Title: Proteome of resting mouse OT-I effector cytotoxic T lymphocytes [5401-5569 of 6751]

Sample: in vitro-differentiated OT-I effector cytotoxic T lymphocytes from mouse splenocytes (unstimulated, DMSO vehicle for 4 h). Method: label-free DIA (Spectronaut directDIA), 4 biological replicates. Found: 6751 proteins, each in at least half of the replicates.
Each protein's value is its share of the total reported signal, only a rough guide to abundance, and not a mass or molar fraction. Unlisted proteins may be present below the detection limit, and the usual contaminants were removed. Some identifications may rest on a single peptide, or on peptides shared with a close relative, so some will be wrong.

{"rank": 5401, "gene": "Cox7a2", "protein_name": "Cytochrome c oxidase subunit 7A2, mitochondrial", "share (ppm)": 1.8}
{"rank": 5402, "gene": "Polr3e", "protein_name": "DNA-directed RNA polymerase III subunit RPC5", "share (ppm)": 1.8}
{"rank": 5403, "gene": "Noa1", "protein_name": "Nitric oxide-associated protein 1", "share (ppm)": 1.8}
{"rank": 5404, "gene": "Rrn3", "protein_name": "RNA polymerase I-specific transcription initiation factor RRN3", "share (ppm)": 1.8}
{"rank": 5405, "gene": "Cdca7", "protein_name": "Cell division cycle-associated protein 7", "share (ppm)": 1.8}
{"rank": 5406, "gene": "Odf2", "protein_name": "Outer dense fiber protein 2", "share (ppm)": 1.8}
{"rank": 5407, "gene": "Ndfip2", "protein_name": "NEDD4 family-interacting protein 2", "share (ppm)": 1.8}
{"rank": 5408, "gene": "Gcfc2", "protein_name": "Intron Large complex component GCFC2", "share (ppm)": 1.8}
{"rank": 5409, "gene": "Fibp", "protein_name": "Acidic fibroblast growth factor intracellular-binding protein", "share (ppm)": 1.8}
{"rank": 5410, "gene": "Numb", "protein_name": "Protein numb homolog", "share (ppm)": 1.8}
{"rank": 5411, "gene": "Cryl1", "protein_name": "Lambda-crystallin homolog", "share (ppm)": 1.8}
{"rank": 5412, "gene": "Ap1s3", "protein_name": "AP-1 complex subunit sigma-3", "share (ppm)": 1.8}
{"rank": 5413, "gene": "Orc6", "protein_name": "Origin recognition complex subunit 6", "share (ppm)": 1.8}
{"rank": 5414, "gene": "Tep1", "protein_name": "Telomerase protein component 1", "share (ppm)": 1.8}
{"rank": 5415, "gene": "Haus8", "protein_name": "HAUS augmin-like complex subunit 8", "share (ppm)": 1.8}
{"rank": 5416, "gene": "Paat", "protein_name": "ATPase PAAT", "share (ppm)": 1.8}
{"rank": 5417, "gene": "Cyb561d2", "protein_name": "Transmembrane reductase CYB561D2", "share (ppm)": 1.8}
{"rank": 5418, "gene": "Edem2", "protein_name": "ER degradation-enhancing alpha-mannosidase-like protein 2", "share (ppm)": 1.8}
{"rank": 5419, "gene": "Fbxo5", "protein_name": "F-box only protein 5", "share (ppm)": 1.8}
{"rank": 5420, "gene": "Rchy1", "protein_name": "RING finger and CHY zinc finger domain-containing protein 1", "share (ppm)": 1.8}
{"rank": 5421, "gene": "Rusc1", "protein_name": "AP-4 complex accessory subunit RUSC1", "share (ppm)": 1.8}
{"rank": 5422, "gene": "Abcc4", "protein_name": "ATP-binding cassette sub-family C member 4", "share (ppm)": 1.8}
{"rank": 5423, "gene": "Hvcn1", "protein_name": "Voltage-gated hydrogen channel 1", "share (ppm)": 1.8}
{"rank": 5424, "gene": "Polr1h", "protein_name": "DNA-directed RNA polymerase I subunit RPA12", "share (ppm)": 1.8}
{"rank": 5425, "gene": "Tusc3", "protein_name": "Dolichyl-diphosphooligosaccharide--protein glycosyltransferase subunit TUSC3", "share (ppm)": 1.8}
{"rank": 5426, "gene": "Nab1", "protein_name": "NGFI-A-binding protein 1", "share (ppm)": 1.8}
{"rank": 5427, "gene": "Pank3", "protein_name": "Pantothenate kinase 3", "share (ppm)": 1.8}
{"rank": 5428, "gene": "Coa6", "protein_name": "Cytochrome c oxidase assembly factor 6 homolog", "share (ppm)": 1.8}
{"rank": 5429, "gene": "Bloc1s1", "protein_name": "Biogenesis of lysosome-related organelles complex 1 subunit 1", "share (ppm)": 1.8}
{"rank": 5430, "gene": "Lars2", "protein_name": "Probable leucine--tRNA ligase, mitochondrial", "share (ppm)": 1.8}
{"rank": 5431, "gene": "Poglut3", "protein_name": "Protein O-glucosyltransferase 3", "share (ppm)": 1.8}
{"rank": 5432, "gene": "Morc2a", "protein_name": "ATPase MORC2A", "share (ppm)": 1.7}
{"rank": 5433, "gene": "Brpf1", "protein_name": "Peregrin", "share (ppm)": 1.7}
{"rank": 5434, "gene": "Zcchc17", "protein_name": "Zinc finger CCHC domain-containing protein 17", "share (ppm)": 1.7}
{"rank": 5435, "gene": "Dusp11", "protein_name": "RNA/RNP complex-1-interacting phosphatase", "share (ppm)": 1.7}
{"rank": 5436, "gene": "Banp", "protein_name": "Protein BANP", "share (ppm)": 1.7}
{"rank": 5437, "gene": "Stim2", "protein_name": "Stromal interaction molecule 2", "share (ppm)": 1.7}
{"rank": 5438, "gene": "Smurf1", "protein_name": "E3 ubiquitin-protein ligase SMURF1", "share (ppm)": 1.7}
{"rank": 5439, "gene": "Slc20a1", "protein_name": "Sodium-dependent phosphate transporter 1", "share (ppm)": 1.7}
{"rank": 5440, "gene": "Micos10", "protein_name": "MICOS complex subunit Mic10", "share (ppm)": 1.7}
{"rank": 5441, "gene": "Ube2f", "protein_name": "NEDD8-conjugating enzyme UBE2F", "share (ppm)": 1.7}
{"rank": 5442, "gene": "Trappc14", "protein_name": "Trafficking protein particle complex subunit 14", "share (ppm)": 1.7}
{"rank": 5443, "gene": "Ttk", "protein_name": "Dual specificity protein kinase TTK", "share (ppm)": 1.7}
{"rank": 5444, "gene": "Lif", "protein_name": "Leukemia inhibitory factor", "share (ppm)": 1.7}
{"rank": 5445, "gene": "Rabac1", "protein_name": "Prenylated Rab acceptor protein 1", "share (ppm)": 1.7}
{"rank": 5446, "gene": "Sh3bp2", "protein_name": "SH3 domain-binding protein 2", "share (ppm)": 1.7}
{"rank": 5447, "gene": "Exoc6b", "protein_name": "Exocyst complex component 6B", "share (ppm)": 1.7}
{"rank": 5448, "gene": "Smim20", "protein_name": "Small integral membrane protein 20", "share (ppm)": 1.7}
{"rank": 5449, "gene": "Hist2h2aa1", "protein_name": "Histone H2A type 2-A", "share (ppm)": 1.7}
{"rank": 5450, "gene": "Hook1", "protein_name": "Protein Hook homolog 1", "share (ppm)": 1.7}
{"rank": 5451, "gene": "Rdh12", "protein_name": "Retinol dehydrogenase 12", "share (ppm)": 1.7}
{"rank": 5452, "gene": "Chchd10", "protein_name": "Coiled-coil-helix-coiled-coil-helix domain-containing 10", "share (ppm)": 1.7}
{"rank": 5453, "gene": "Mrpl52", "protein_name": "Large ribosomal subunit protein mL52", "share (ppm)": 1.7}
{"rank": 5454, "gene": "Polrmt", "protein_name": "DNA-directed RNA polymerase, mitochondrial", "share (ppm)": 1.7}
{"rank": 5455, "gene": "Pmfbp1", "protein_name": "Polyamine-modulated factor 1-binding protein 1", "share (ppm)": 1.7}
{"rank": 5456, "gene": "Vsir", "protein_name": "V-type immunoglobulin domain-containing suppressor of T-cell activation", "share (ppm)": 1.7}
{"rank": 5457, "gene": "Ifrd1", "protein_name": "Interferon-related developmental regulator 1", "share (ppm)": 1.7}
{"rank": 5458, "gene": "Il3ra", "protein_name": "Interleukin-3 receptor subunit alpha", "share (ppm)": 1.7}
{"rank": 5459, "gene": "Txndc15", "protein_name": "Thioredoxin domain-containing protein 15", "share (ppm)": 1.7}
{"rank": 5460, "gene": "Crip2", "protein_name": "Cysteine-rich protein 2", "share (ppm)": 1.7}
{"rank": 5461, "gene": "Scap", "protein_name": "Sterol regulatory element-binding protein cleavage-activating protein", "share (ppm)": 1.7}
{"rank": 5462, "gene": "Pdcd2l", "protein_name": "Programmed cell death protein 2-like", "share (ppm)": 1.7}
{"rank": 5463, "gene": "Ubac1", "protein_name": "Ubiquitin-associated domain-containing protein 1", "share (ppm)": 1.7}
{"rank": 5464, "gene": "Pomp", "protein_name": "Proteasome maturation protein", "share (ppm)": 1.7}
{"rank": 5465, "gene": "Ankrd10", "protein_name": "Ankyrin repeat domain-containing protein 10", "share (ppm)": 1.7}
{"rank": 5466, "gene": "Tgfbr2", "protein_name": "TGF-beta receptor type-2", "share (ppm)": 1.7}
{"rank": 5467, "gene": "Smyd2", "protein_name": "N-lysine methyltransferase SMYD2", "share (ppm)": 1.7}
{"rank": 5468, "gene": "Adad2", "protein_name": "Adenosine deaminase domain-containing protein 2", "share (ppm)": 1.7}
{"rank": 5469, "gene": "Setd2", "protein_name": "Histone-lysine N-methyltransferase SETD2", "share (ppm)": 1.7}
{"rank": 5470, "gene": "Taf1", "protein_name": "Transcription initiation factor TFIID subunit 1", "share (ppm)": 1.7}
{"rank": 5471, "gene": "Cebpb", "protein_name": "CCAAT/enhancer-binding protein beta", "share (ppm)": 1.7}
{"rank": 5472, "gene": "Hspa13", "protein_name": "Heat shock 70 kDa protein 13", "share (ppm)": 1.7}
{"rank": 5473, "gene": "Mrm1", "protein_name": "rRNA methyltransferase 1, mitochondrial", "share (ppm)": 1.6}
{"rank": 5474, "gene": "Pgpep1", "protein_name": "Pyroglutamyl-peptidase 1", "share (ppm)": 1.6}
{"rank": 5475, "gene": "Ermap", "protein_name": "Erythroid membrane-associated protein", "share (ppm)": 1.6}
{"rank": 5476, "gene": "Med7", "protein_name": "Mediator of RNA polymerase II transcription subunit 7", "share (ppm)": 1.6}
{"rank": 5477, "gene": "Tent2", "protein_name": "Poly(A) RNA polymerase GLD2", "share (ppm)": 1.6}
{"rank": 5478, "gene": "Bspry", "protein_name": "B box and SPRY domain-containing protein", "share (ppm)": 1.6}
{"rank": 5479, "gene": "Mfge8", "protein_name": "Lactadherin", "share (ppm)": 1.6}
{"rank": 5480, "gene": "Peak1", "protein_name": "Inactive tyrosine-protein kinase PEAK1", "share (ppm)": 1.6}
{"rank": 5481, "gene": "Q3UGX8", "protein_name": "Rap guanine nucleotide exchange factor (GEF) 1", "share (ppm)": 1.6}
{"rank": 5482, "gene": "Clip2", "protein_name": "CAP-Gly domain-containing linker protein 2", "share (ppm)": 1.6}
{"rank": 5483, "gene": "Gemin8", "protein_name": "Gem-associated protein 8", "share (ppm)": 1.6}
{"rank": 5484, "gene": "Tor1aip2", "protein_name": "Torsin-1A-interacting protein 2, isoform IFRG15", "share (ppm)": 1.6}
{"rank": 5485, "gene": "Golga4", "protein_name": "Golgin subfamily A member 4", "share (ppm)": 1.6}
{"rank": 5486, "gene": "Mrps18c", "protein_name": "Small ribosomal subunit protein bS18m", "share (ppm)": 1.6}
{"rank": 5487, "gene": "Ptcd2", "protein_name": "Pentatricopeptide repeat-containing protein 2, mitochondrial", "share (ppm)": 1.6}
{"rank": 5488, "gene": "Ano6", "protein_name": "Anoctamin-6", "share (ppm)": 1.6}
{"rank": 5489, "gene": "Trabd", "protein_name": "TraB domain-containing protein", "share (ppm)": 1.6}
{"rank": 5490, "gene": "Rnf121", "protein_name": "E3 ubiquitin ligase Rnf121", "share (ppm)": 1.6}
{"rank": 5491, "gene": "Knstrn", "protein_name": "Small kinetochore-associated protein", "share (ppm)": 1.6}
{"rank": 5492, "gene": "Adarb1", "protein_name": "Double-stranded RNA-specific editase 1", "share (ppm)": 1.6}
{"rank": 5493, "gene": "Mmgt1", "protein_name": "ER membrane protein complex subunit 5", "share (ppm)": 1.6}
{"rank": 5494, "gene": "Rusf1", "protein_name": "RUS family member 1", "share (ppm)": 1.6}
{"rank": 5495, "gene": "Itfg1", "protein_name": "T-cell immunomodulatory protein", "share (ppm)": 1.6}
{"rank": 5496, "gene": "Actr3b", "protein_name": "Actin-related protein 3B", "share (ppm)": 1.6}
{"rank": 5497, "gene": "Nufip1", "protein_name": "FMR1-interacting protein NUFIP1", "share (ppm)": 1.6}
{"rank": 5498, "gene": "Gmnn", "protein_name": "Geminin", "share (ppm)": 1.6}
{"rank": 5499, "gene": "Furin", "protein_name": "Furin", "share (ppm)": 1.6}
{"rank": 5500, "gene": "Xpc", "protein_name": "DNA repair protein complementing XP-C cells homolog", "share (ppm)": 1.6}
{"rank": 5501, "gene": "Rab23", "protein_name": "Ras-related protein Rab-23", "share (ppm)": 1.6}
{"rank": 5502, "gene": "Lpin1", "protein_name": "Phosphatidate phosphatase LPIN1", "share (ppm)": 1.6}
{"rank": 5503, "gene": "Mtres1", "protein_name": "Mitochondrial transcription rescue factor 1", "share (ppm)": 1.6}
{"rank": 5504, "gene": "Tesc", "protein_name": "Calcineurin B homologous protein 3", "share (ppm)": 1.6}
{"rank": 5505, "gene": "Thap12", "protein_name": "52 kDa repressor of the inhibitor of the protein kinase", "share (ppm)": 1.6}
{"rank": 5506, "gene": "Crls1", "protein_name": "Cardiolipin synthase (CMP-forming)", "share (ppm)": 1.6}
{"rank": 5507, "gene": "Ccn3", "protein_name": "CCN family member 3", "share (ppm)": 1.6}
{"rank": 5508, "gene": "Zfx", "protein_name": "Zinc finger X-chromosomal protein", "share (ppm)": 1.6}
{"rank": 5509, "gene": "Slc6a6", "protein_name": "Sodium- and chloride-dependent taurine transporter", "share (ppm)": 1.6}
{"rank": 5510, "gene": "Ptpn12", "protein_name": "Tyrosine-protein phosphatase non-receptor type 12", "share (ppm)": 1.6}
{"rank": 5511, "gene": "Ubr3", "protein_name": "E3 ubiquitin-protein ligase UBR3", "share (ppm)": 1.6}
{"rank": 5512, "gene": "Slc25a30", "protein_name": "Kidney mitochondrial carrier protein 1", "share (ppm)": 1.6}
{"rank": 5513, "gene": "Mctp2", "protein_name": "Multiple C2 and transmembrane domain-containing protein 2", "share (ppm)": 1.6}
{"rank": 5514, "gene": "Atrip", "protein_name": "ATR-interacting protein", "share (ppm)": 1.6}
{"rank": 5515, "gene": "Cd84", "protein_name": "SLAM family member 5", "share (ppm)": 1.6}
{"rank": 5516, "gene": "Polr3d", "protein_name": "DNA-directed RNA polymerase III subunit RPC4", "share (ppm)": 1.6}
{"rank": 5517, "gene": "Dennd1b", "protein_name": "DENN domain-containing protein 1B", "share (ppm)": 1.6}
{"rank": 5518, "gene": "Ccnb2", "protein_name": "G2/mitotic-specific cyclin-B2", "share (ppm)": 1.6}
{"rank": 5519, "gene": "Mbnl3", "protein_name": "Muscleblind-like protein 3", "share (ppm)": 1.6}
{"rank": 5520, "gene": "H2-DMa", "protein_name": "Class II histocompatibility antigen, M alpha chain", "share (ppm)": 1.5}
{"rank": 5521, "gene": "Adat2", "protein_name": "tRNA-specific adenosine deaminase 2", "share (ppm)": 1.5}
{"rank": 5522, "gene": "Camk1d", "protein_name": "Calcium/calmodulin-dependent protein kinase type 1D", "share (ppm)": 1.5}
{"rank": 5523, "gene": "Ncoa2", "protein_name": "Nuclear receptor coactivator 2", "share (ppm)": 1.5}
{"rank": 5524, "gene": "Noct", "protein_name": "Nocturnin", "share (ppm)": 1.5}
{"rank": 5525, "gene": "Rad1", "protein_name": "Cell cycle checkpoint protein RAD1", "share (ppm)": 1.5}
{"rank": 5526, "gene": "Egln3", "protein_name": "Prolyl hydroxylase EGLN3", "share (ppm)": 1.5}
{"rank": 5527, "gene": "Ncoa6", "protein_name": "Nuclear receptor coactivator 6", "share (ppm)": 1.5}
{"rank": 5528, "gene": "Wdr45b", "protein_name": "WD repeat domain phosphoinositide-interacting protein 3", "share (ppm)": 1.5}
{"rank": 5529, "gene": "Ambra1", "protein_name": "Activating molecule in BECN1-regulated autophagy protein 1", "share (ppm)": 1.5}
{"rank": 5530, "gene": "Ipcef1", "protein_name": "Interactor protein for cytohesin exchange factors 1", "share (ppm)": 1.5}
{"rank": 5531, "gene": "F13a1", "protein_name": "Coagulation factor XIII A chain", "share (ppm)": 1.5}
{"rank": 5532, "gene": "Q9CYI0", "protein_name": "Protein Njmu-R1", "share (ppm)": 1.5}
{"rank": 5533, "gene": "Dph6", "protein_name": "Diphthine--ammonia ligase", "share (ppm)": 1.5}
{"rank": 5534, "gene": "Mkrn1", "protein_name": "E3 ubiquitin-protein ligase makorin-1", "share (ppm)": 1.5}
{"rank": 5535, "gene": "Acad11", "protein_name": "Acyl-CoA dehydrogenase family member 11", "share (ppm)": 1.5}
{"rank": 5536, "gene": "Vps37a", "protein_name": "Vacuolar protein sorting-associated protein 37A", "share (ppm)": 1.5}
{"rank": 5537, "gene": "Znf771", "protein_name": "Zinc finger protein 771", "share (ppm)": 1.5}
{"rank": 5538, "gene": "Rnf115", "protein_name": "E3 ubiquitin-protein ligase RNF115", "share (ppm)": 1.5}
{"rank": 5539, "gene": "Tada3", "protein_name": "Transcriptional adapter 3", "share (ppm)": 1.5}
{"rank": 5540, "gene": "Abcg2", "protein_name": "Broad substrate specificity ATP-binding cassette transporter ABCG2", "share (ppm)": 1.5}
{"rank": 5541, "gene": "Wdr54", "protein_name": "WD repeat-containing protein 54", "share (ppm)": 1.5}
{"rank": 5542, "gene": "Zmym4", "protein_name": "Zinc finger MYM-type protein 4", "share (ppm)": 1.5}
{"rank": 5543, "gene": "Tomm6", "protein_name": "Mitochondrial import receptor subunit TOM6 homolog", "share (ppm)": 1.5}
{"rank": 5544, "gene": "Pla2g12a", "protein_name": "Group XIIA secretory phospholipase A2", "share (ppm)": 1.5}
{"rank": 5545, "gene": "Cyp2s1", "protein_name": "Cytochrome P450 2S1", "share (ppm)": 1.5}
{"rank": 5546, "gene": "Desi1", "protein_name": "Desumoylating isopeptidase 1", "share (ppm)": 1.5}
{"rank": 5547, "gene": "Slc39a10", "protein_name": "Zinc transporter ZIP10", "share (ppm)": 1.5}
{"rank": 5548, "gene": "mt-Nd2", "protein_name": "NADH-ubiquinone oxidoreductase chain 2", "share (ppm)": 1.5}
{"rank": 5549, "gene": "Klf16", "protein_name": "Krueppel-like factor 16", "share (ppm)": 1.5}
{"rank": 5550, "gene": "Slco4a1", "protein_name": "Solute carrier organic anion transporter family member 4A1", "share (ppm)": 1.5}
{"rank": 5551, "gene": "Lin9", "protein_name": "Protein lin-9 homolog", "share (ppm)": 1.5}
{"rank": 5552, "gene": "Pdlim7", "protein_name": "PDZ and LIM domain protein 7", "share (ppm)": 1.5}
{"rank": 5553, "gene": "Arb2a", "protein_name": "Cotranscriptional regulator ARB2A", "share (ppm)": 1.5}
{"rank": 5554, "gene": "Asb6", "protein_name": "Ankyrin repeat and SOCS box protein 6", "share (ppm)": 1.5}
{"rank": 5555, "gene": "Fastkd2", "protein_name": "FAST kinase domain-containing protein 2, mitochondrial", "share (ppm)": 1.5}
{"rank": 5556, "gene": "Atf3", "protein_name": "Cyclic AMP-dependent transcription factor ATF-3", "share (ppm)": 1.5}
{"rank": 5557, "gene": "Tent5a", "protein_name": "Terminal nucleotidyltransferase 5A", "share (ppm)": 1.5}
{"rank": 5558, "gene": "Slc30a5", "protein_name": "Proton-coupled zinc antiporter SLC30A5", "share (ppm)": 1.5}
{"rank": 5559, "gene": "Alg11", "protein_name": "GDP-Man:Man(3)GlcNAc(2)-PP-Dol alpha-1,2-mannosyltransferase", "share (ppm)": 1.5}
{"rank": 5560, "gene": "Washc3", "protein_name": "WASH complex subunit 3", "share (ppm)": 1.5}
{"rank": 5561, "gene": "Ddah2", "protein_name": "Putative hydrolase DDAH2", "share (ppm)": 1.5}
{"rank": 5562, "gene": "Cdkn2a", "protein_name": "Tumor suppressor ARF", "share (ppm)": 1.5}
{"rank": 5563, "gene": "H2-DMb1", "protein_name": "Class II histocompatibility antigen, M beta 1 chain", "share (ppm)": 1.5}
{"rank": 5564, "gene": "Tceanc2", "protein_name": "Transcription elongation factor A N-terminal and central domain-containing protein 2", "share (ppm)": 1.5}
{"rank": 5565, "gene": "Fam210b", "protein_name": "Protein FAM210B, mitochondrial", "share (ppm)": 1.5}
{"rank": 5566, "gene": "Zcchc10", "protein_name": "Zinc finger CCHC domain-containing protein 10", "share (ppm)": 1.5}
{"rank": 5567, "gene": "Ahr", "protein_name": "Aryl hydrocarbon receptor", "share (ppm)": 1.5}
{"rank": 5568, "gene": "Gpsm3", "protein_name": "G-protein-signaling modulator 3", "share (ppm)": 1.4}
{"rank": 5569, "gene": "Ankrd54", "protein_name": "Ankyrin repeat domain-containing protein 54", "share (ppm)": 1.4}